Title: Macaca mulatta LOC697471 acylphosphatase [F7DGK4]

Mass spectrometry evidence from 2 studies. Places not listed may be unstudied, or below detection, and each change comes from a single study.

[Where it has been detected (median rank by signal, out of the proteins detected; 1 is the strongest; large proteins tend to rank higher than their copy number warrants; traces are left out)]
* seminal plasma	no. 650 of 1600 (1 study)
* entorhinal cortex	no. 760 of 1300 (1 study)
* primary visual cortex	no. 840 of 1200 (1 study)